# Os02g0596500 protein (Os02g0596500), Oryza sativa

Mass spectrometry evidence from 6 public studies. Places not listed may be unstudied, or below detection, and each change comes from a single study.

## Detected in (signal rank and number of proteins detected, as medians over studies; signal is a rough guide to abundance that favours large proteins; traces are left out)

seedling — #1400 of 4200 (1 study)
shoot (Oryza sativa with Rhizoctonia solani) — #1700 of 4300 (1 study)
shoot — #2000 of 4300 (1 study)
seed — #2600 of 6000 (1 study)
leaf — #3500 of 7500 (3 studies, 2200 to 4400)

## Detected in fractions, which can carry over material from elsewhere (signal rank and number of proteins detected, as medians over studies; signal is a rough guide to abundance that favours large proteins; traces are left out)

shoot, extracellular vesicles — #360 of 3900 (1 study)
shoot, extracellular vesicles (Oryza sativa with Rhizoctonia solani) — #560 of 3300 (1 study)

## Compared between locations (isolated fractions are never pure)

seed vs leaf, in Oryza sativa: 3.7-fold higher (n=3)